## Proteins co-purifying with ALS-mutant P525L eGFP-FUS versus eGFP alone in human HEK293T cell lysates (1 to 209 of 419)

The P525L substitution lies in the nuclear localisation signal of FUS and is linked to aggressive, early-onset ALS. Because of it, the mutant protein accumulates mainly in the cytoplasm rather than the nucleus. eGFP-tagged P525L FUS was pulled down from HEK293T cell lysates with anti-GFP nanobody beads and compared with pull-downs from cells expressing FLAG-eGFP alone.

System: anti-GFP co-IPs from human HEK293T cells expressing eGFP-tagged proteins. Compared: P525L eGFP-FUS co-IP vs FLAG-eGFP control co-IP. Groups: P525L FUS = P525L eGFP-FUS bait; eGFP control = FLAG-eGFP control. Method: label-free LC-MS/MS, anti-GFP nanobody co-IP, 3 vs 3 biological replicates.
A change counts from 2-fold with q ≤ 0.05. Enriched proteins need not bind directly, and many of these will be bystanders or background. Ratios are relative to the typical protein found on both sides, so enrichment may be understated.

Of 852 proteins tested, 419 were enriched.

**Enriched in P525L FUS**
- VIRMA (Protein virilizer homolog)	610-fold, 3/3 agree
- HELZ (Probable helicase with zinc finger domain)	350-fold, 3/3 agree
- RPS17 (Small ribosomal subunit protein eS17)	280-fold, 3/3 agree
- NKRF (NF-kappa-B-repressing factor)	190-fold, 3/3 agree
- MOV10 (Helicase MOV-10)	160-fold, 3/3 agree
- SNRNP70 (U1 small nuclear ribonucleoprotein 70 kDa)	130-fold, 3/3 agree
- DHX57 (Putative ATP-dependent RNA helicase DHX57)	99-fold, 3/3 agree
- WDR36 (WD repeat-containing protein 36)	83-fold, 3/3 agree
- RPS13 (Small ribosomal subunit protein uS15)	77-fold, 3/3 agree
- SRSF10 (Serine/arginine-rich splicing factor 10)	56-fold, 3/3 agree
- CHERP (Calcium homeostasis endoplasmic reticulum protein)	55-fold, 3/3 agree
- U2SURP (U2 snRNP-associated SURP motif-containing protein)	54-fold, 3/3 agree
- RBM34 (RNA-binding protein 34)	52-fold, 3/3 agree
- KRR1 (KRR1 small subunit processome component homolog)	51-fold, 3/3 agree
- FUS (RNA-binding protein FUS)	45-fold, 3/3 agree
- RPS3 (Small ribosomal subunit protein uS3)	44-fold, 3/3 agree
- RPS16 (Small ribosomal subunit protein uS9)	44-fold, 3/3 agree
- UPF1 (Regulator of nonsense transcripts 1)	41-fold, 3/3 agree
- RPS20 (Small ribosomal subunit protein uS10)	41-fold, 3/3 agree
- ASCC3 (Activating signal cointegrator 1 complex subunit 3)	40-fold, 3/3 agree
- LARP1 (La-related protein 1)	39-fold, 3/3 agree
- DDX1 (ATP-dependent RNA helicase DDX1)	38-fold, 3/3 agree
- RPS9 (Small ribosomal subunit protein uS4)	34-fold, 3/3 agree
- IGF2BP3 (Insulin-like growth factor 2 mRNA-binding protein 3)	31-fold, 3/3 agree
- RTCB (RNA-splicing ligase RtcB homolog)	31-fold, 3/3 agree
- HNRNPUL1 (Heterogeneous nuclear ribonucleoprotein U-like protein 1)	30-fold, 3/3 agree
- URB1 (Nucleolar pre-ribosomal-associated protein 1)	30-fold, 3/3 agree
- SERBP1 (SERPINE1 mRNA-binding protein 1)	29-fold, 3/3 agree
- SRSF7 (Serine/arginine-rich splicing factor 7)	28-fold, 3/3 agree
- RPS14 (Small ribosomal subunit protein uS11)	28-fold, 3/3 agree
- ZNF326 (DBIRD complex subunit ZNF326)	28-fold, 3/3 agree
- XRN2 (5'-3' exoribonuclease 2)	23-fold, 3/3 agree
- RPS18 (Small ribosomal subunit protein uS13)	23-fold, 3/3 agree
- RPSA (Small ribosomal subunit protein uS2)	23-fold, 3/3 agree
- RPS7 (Small ribosomal subunit protein eS7)	23-fold, 3/3 agree
- PABPC4 (Polyadenylate-binding protein 4)	22-fold, 3/3 agree
- PABPC1 (Polyadenylate-binding protein 1)	22-fold, 3/3 agree
- RPL13 (Large ribosomal subunit protein eL13)	21-fold, 3/3 agree
- FTSJ3 (pre-rRNA 2'-O-ribose RNA methyltransferase FTSJ3)	21-fold, 3/3 agree
- RPL5 (Large ribosomal subunit protein uL18)	20-fold, 3/3 agree
- RPL29 (Large ribosomal subunit protein eL29)	20-fold, 3/3 agree
- FOCAD (Focadhesin)	19-fold, 3/3 agree
- EIF4G1 (Eukaryotic translation initiation factor 4 gamma 1)	19-fold, 3/3 agree
- RPS11 (Small ribosomal subunit protein uS17)	18-fold, 3/3 agree
- RPS25 (Small ribosomal subunit protein eS25)	17-fold, 3/3 agree
- RPS4X (Small ribosomal subunit protein eS4, X isoform)	17-fold, 3/3 agree
- TRA2B (Transformer-2 protein homolog beta)	17-fold, 3/3 agree
- YBX3 (Y-box-binding protein 3)	17-fold, 3/3 agree
- XRN1 (5'-3' exoribonuclease 1)	16-fold, 3/3 agree
- AKAP8 (A-kinase anchor protein 8)	16-fold, 3/3 agree
- SRSF9 (Serine/arginine-rich splicing factor 9)	15-fold, 3/3 agree
- KHSRP (Far upstream element-binding protein 2)	15-fold, 3/3 agree
- SRSF6 (Serine/arginine-rich splicing factor 6)	15-fold, 3/3 agree
- SYNCRIP (Heterogeneous nuclear ribonucleoprotein Q)	14-fold, 3/3 agree
- RPL10 (Large ribosomal subunit protein uL16)	14-fold, 3/3 agree
- NOC3L (Nucleolar complex protein 3 homolog)	14-fold, 3/3 agree
- RACK1 (Small ribosomal subunit protein RACK1)	14-fold, 3/3 agree
- FMR1 (Fragile X messenger ribonucleoprotein 1)	14-fold, 3/3 agree
- ELAVL1 (ELAV-like protein 1)	14-fold, 3/3 agree
- SRSF3 (Serine/arginine-rich splicing factor 3)	13-fold, 3/3 agree
- RPL3 (Large ribosomal subunit protein uL3)	12-fold, 3/3 agree
- RPS3A (Small ribosomal subunit protein eS1)	12-fold, 3/3 agree
- RPS8 (Small ribosomal subunit protein eS8)	12-fold, 3/3 agree
- RPL7A (Large ribosomal subunit protein eL8)	11-fold, 3/3 agree
- RPL15 (Large ribosomal subunit protein eL15)	11-fold, 3/3 agree
- YLPM1 (YLP motif-containing protein 1)	11-fold, 3/3 agree
- NOL6 (Nucleolar protein 6)	10-fold, 3/3 agree
- RPL6 (Large ribosomal subunit protein eL6)	9.9-fold, 3/3 agree
- RPL18 (Large ribosomal subunit protein eL18)	9.5-fold, 3/3 agree
- NOC4L (Nucleolar complex protein 4 homolog)	9.4-fold, 3/3 agree
- DDX17 (Probable ATP-dependent RNA helicase DDX17)	9.2-fold, 3/3 agree
- PDCD11 (Protein RRP5 homolog)	9.2-fold, 3/3 agree
- GRWD1 (Glutamate-rich WD repeat-containing protein 1)	9.2-fold, 3/3 agree
- NUDT21 (Cleavage and polyadenylation specificity factor subunit 5)	9.1-fold, 3/3 agree
- MARS1 (Methionine--tRNA ligase, cytoplasmic)	8.9-fold, 3/3 agree
- EIF3A (Eukaryotic translation initiation factor 3 subunit A)	8.8-fold, 3/3 agree
- RPL18A (Large ribosomal subunit protein eL20)	8.6-fold, 3/3 agree
- RPL36A (Large ribosomal subunit protein eL42)	8.6-fold, 3/3 agree
- RPL35A (Large ribosomal subunit protein eL33)	8.5-fold, 3/3 agree
- ADAR (Double-stranded RNA-specific adenosine deaminase)	8.5-fold, 3/3 agree
- DDX21 (Nucleolar RNA helicase 2)	8.4-fold, 3/3 agree
- RPL27 (Large ribosomal subunit protein eL27)	8.3-fold, 3/3 agree
- DDX5 (Probable ATP-dependent RNA helicase DDX5)	8.2-fold, 3/3 agree
- BRIX1 (Ribosome biogenesis protein BRX1 homolog)	8.2-fold, 3/3 agree
- RPL10A (Large ribosomal subunit protein uL1)	8.1-fold, 3/3 agree
- RPL27A (Large ribosomal subunit protein uL15)	8-fold, 3/3 agree
- NOC2L (Nucleolar complex protein 2 homolog)	7.9-fold, 3/3 agree
- SSB (Lupus La protein)	7.8-fold, 3/3 agree
- RPL13A (Large ribosomal subunit protein uL13)	7.8-fold, 3/3 agree
- SRSF2 (Serine/arginine-rich splicing factor 2)	7.7-fold, 3/3 agree
- SNRPD2 (Small nuclear ribonucleoprotein Sm D2)	7.6-fold, 3/3 agree
- CCAR2 (Cell cycle and apoptosis regulator protein 2)	7.6-fold, 3/3 agree
- IGF2BP1 (Insulin-like growth factor 2 mRNA-binding protein 1)	7.6-fold, 3/3 agree
- SNRPB/SNRPN (Small nuclear ribonucleoprotein-associated proteins B and B')	7.5-fold, 3/3 agree
- SNRPA1 (U2 small nuclear ribonucleoprotein A')	7.4-fold, 3/3 agree
- SNRPF (Small nuclear ribonucleoprotein F)	7.3-fold, 3/3 agree
- URB2 (Unhealthy ribosome biogenesis protein 2 homolog)	7.2-fold, 3/3 agree
- ILF3 (Interleukin enhancer-binding factor 3)	7-fold, 3/3 agree
- RPL4 (Large ribosomal subunit protein uL4)	6.9-fold, 3/3 agree
- SNRPD3 (Small nuclear ribonucleoprotein Sm D3)	6.8-fold, 3/3 agree
- RPS24 (Small ribosomal subunit protein eS24)	6.8-fold, 3/3 agree
- PRPF6 (Pre-mRNA-processing factor 6)	6.7-fold, 3/3 agree
- RPL34 (Large ribosomal subunit protein eL34)	6.7-fold, 3/3 agree
- CPSF3 (Cleavage and polyadenylation specificity factor subunit 3)	6.6-fold, 3/3 agree

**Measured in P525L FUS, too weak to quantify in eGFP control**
- DDX54 (ATP-dependent RNA helicase DDX54)	3/3 replicates
- RBM28 (RNA-binding protein 28)	3/3 replicates
- HSCB (Iron-sulfur cluster co-chaperone protein HscB)	3/3 replicates
- DKC1 (H/ACA ribonucleoprotein complex subunit DKC1)	3/3 replicates
- PIKFYVE (1-phosphatidylinositol 3-phosphate 5-kinase)	3/3 replicates
- FAM120A (Constitutive coactivator of PPAR-gamma-like protein 1)	3/3 replicates
- RPS19 (Small ribosomal subunit protein eS19)	3/3 replicates
- HELZ2 (3'-5' exoribonuclease HELZ2)	3/3 replicates
- SUMF2 (Inactive C-alpha-formylglycine-generating enzyme 2)	3/3 replicates
- DHX36 (ATP-dependent DNA/RNA helicase DHX36)	3/3 replicates
- GEMIN5 (Gem-associated protein 5)	3/3 replicates
- KRI1 (Protein KRI1 homolog)	3/3 replicates
- EDC4 (Enhancer of mRNA-decapping protein 4)	3/3 replicates
- CAPRIN1 (Caprin-1)	3/3 replicates
- SRSF1 (Serine/arginine-rich splicing factor 1)	3/3 replicates
- PRRC2A (Protein PRRC2A)	3/3 replicates
- COIL (Coilin)	3/3 replicates
- RPL31 (Large ribosomal subunit protein eL31)	3/3 replicates
- IGF2BP2 (Insulin-like growth factor 2 mRNA-binding protein 2)	3/3 replicates
- TOE1 (Target of EGR1 protein 1)	3/3 replicates
- CPSF2 (Cleavage and polyadenylation specificity factor subunit 2)	3/3 replicates
- GEMIN4 (Gem-associated protein 4)	3/3 replicates
- PURA (Transcriptional activator protein Pur-alpha)	3/3 replicates
- ZFR (Zinc finger RNA-binding protein)	3/3 replicates
- G3BP1 (Ras GTPase-activating protein-binding protein 1)	3/3 replicates
- RPLP2 (Large ribosomal subunit protein P2)	3/3 replicates
- WDR3 (WD repeat-containing protein 3)	3/3 replicates
- NIP7 (60S ribosome subunit biogenesis protein NIP7 homolog)	3/3 replicates
- TAF15 (TATA-binding protein-associated factor 2N)	3/3 replicates
- ZCCHC3 (Zinc finger CCHC domain-containing protein 3)	3/3 replicates
- FXR2 (RNA-binding protein FXR2)	3/3 replicates
- DDX20 (Probable ATP-dependent RNA helicase DDX20)	3/3 replicates
- DDX51 (ATP-dependent RNA helicase DDX51)	3/3 replicates
- STRBP (Spermatid perinuclear RNA-binding protein)	3/3 replicates
- YWHAE (14-3-3 protein epsilon)	3/3 replicates
- ZC3H4 (Zinc finger CCCH domain-containing protein 4)	3/3 replicates
- SNRPC (U1 small nuclear ribonucleoprotein C)	3/3 replicates
- DHX29 (ATP-dependent RNA helicase DHX29)	3/3 replicates
- ASXL1 (Polycomb group protein ASXL1)	3/3 replicates
- NVL (Nuclear valosin-containing protein-like)	3/3 replicates
- SNU13 (NHP2-like protein 1)	3/3 replicates
- LARP4B (La-related protein 4B)	3/3 replicates
- CASC3 (Protein CASC3)	3/3 replicates
- PLOD1 (Procollagen-lysine,2-oxoglutarate 5-dioxygenase 1)	3/3 replicates
- ZCCHC8 (Zinc finger CCHC domain-containing protein 8)	3/3 replicates
- USP10 (Ubiquitin carboxyl-terminal hydrolase 10)	3/3 replicates
- BCLAF1 (Bcl-2-associated transcription factor 1)	3/3 replicates
- RPS29 (Small ribosomal subunit protein uS14)	3/3 replicates
- NUDT9 (ADP-ribose pyrophosphatase, mitochondrial)	3/3 replicates
- AGO2 (Protein argonaute-2)	3/3 replicates
- STAU1 (Double-stranded RNA-binding protein Staufen homolog 1)	3/3 replicates
- ATXN2L (Ataxin-2-like protein)	3/3 replicates
- SRRT (Serrate RNA effector molecule homolog)	3/3 replicates
- CPSF6 (Cleavage and polyadenylation specificity factor subunit 6)	3/3 replicates
- NHP2 (H/ACA ribonucleoprotein complex subunit 2)	3/3 replicates
- EBNA1BP2 (Probable rRNA-processing protein EBP2)	3/3 replicates
- LARP4 (La-related protein 4)	3/3 replicates
- SMN1 (Survival motor neuron protein)	3/3 replicates
- CHLSN (Protein cholesin)	3/3 replicates
- RRP1B (Ribosomal RNA processing protein 1 homolog B)	3/3 replicates
- SART3 (Spliceosome associated factor 3, U4/U6 recycling protein)	3/3 replicates
- ASCC2 (Activating signal cointegrator 1 complex subunit 2)	3/3 replicates
- HNRNPUL2 (Heterogeneous nuclear ribonucleoprotein U-like protein 2)	3/3 replicates
- EIF3C/EIF3CL (Eukaryotic translation initiation factor 3 subunit C)	3/3 replicates
- MRPS22 (Small ribosomal subunit protein mS22)	3/3 replicates
- MAGOHB (Protein mago nashi homolog 2)	3/3 replicates
- FIP1L1 (Pre-mRNA 3'-end-processing factor FIP1)	3/3 replicates
- NOL8 (Nucleolar protein 8)	3/3 replicates
- THRAP3 (Thyroid hormone receptor-associated protein 3)	3/3 replicates
- PABPN1/BCL2L2 (Polyadenylate-binding protein 2)	3/3 replicates
- DDX23 (Probable ATP-dependent RNA helicase DDX23)	3/3 replicates
- SRSF5 (Serine/arginine-rich splicing factor 5)	3/3 replicates
- QARS1 (Glutamine--tRNA ligase)	3/3 replicates
- RRP9 (U3 small nucleolar RNA-interacting protein 2)	3/3 replicates
- UTP18 (U3 small nucleolar RNA-associated protein 18 homolog)	3/3 replicates
- EIF3F (Eukaryotic translation initiation factor 3 subunit F)	3/3 replicates
- RPS28 (Small ribosomal subunit protein eS28)	3/3 replicates
- RPL35 (Large ribosomal subunit protein uL29)	3/3 replicates
- RPL26 (Large ribosomal subunit protein uL24)	3/3 replicates
- PUM1 (Pumilio homolog 1)	3/3 replicates
- TRIM28 (Transcription intermediary factor 1-beta)	3/3 replicates
- SON (Protein SON)	3/3 replicates
- DAP3 (Small ribosomal subunit protein mS29)	3/3 replicates
- LUC7L (Putative RNA-binding protein Luc7-like 1)	3/3 replicates
- RRP7A (Ribosomal RNA-processing protein 7 homolog A)	3/3 replicates
- RARS1 (Arginine--tRNA ligase, cytoplasmic)	3/3 replicates
- TNRC6B (Trinucleotide repeat-containing gene 6B protein)	3/3 replicates
- STRAP (Serine-threonine kinase receptor-associated protein)	3/3 replicates
- BYSL (Bystin)	3/3 replicates
- SKIC3 (Superkiller complex protein 3)	3/3 replicates
- LUC7L3 (Luc7-like protein 3)	3/3 replicates
- RNF213 (E3 ubiquitin-protein ligase RNF213)	3/3 replicates
- EIF3M (Eukaryotic translation initiation factor 3 subunit M)	3/3 replicates
- TRA2A (Transformer-2 protein homolog alpha)	3/3 replicates
- BMS1 (Ribosome biogenesis protein BMS1 homolog)	3/3 replicates
- RRS1 (Ribosome biogenesis regulatory protein homolog)	3/3 replicates
- STAU2 (Double-stranded RNA-binding protein Staufen homolog 2)	3/3 replicates
- NOP14 (Nucleolar protein 14)	3/3 replicates
- RP9 (Retinitis pigmentosa 9 protein)	3/3 replicates
- DDX6 (Probable ATP-dependent RNA helicase DDX6)	3/3 replicates
- GEMIN2 (Gem-associated protein 2)	3/3 replicates
- PRPF38A (Pre-mRNA-splicing factor 38A)	3/3 replicates
- PAIP1 (Polyadenylate-binding protein-interacting protein 1)	3/3 replicates
- SRSF4 (Serine/arginine-rich splicing factor 4)	3/3 replicates
- MRTO4 (mRNA turnover protein 4 homolog)	3/3 replicates

RNA helicases (MOV10, HELZ, DHX57, DDX1, UPF1) and splicing factors (SNRNP70, SRSF10, U2SURP, CHERP) are among the most enriched partners. Nucleolar and ribosome-biogenesis proteins such as WDR36, KRR1, RBM34 and URB1 are also prominent. Interactions bridged by RNA in the lysate cannot be separated from direct binding here.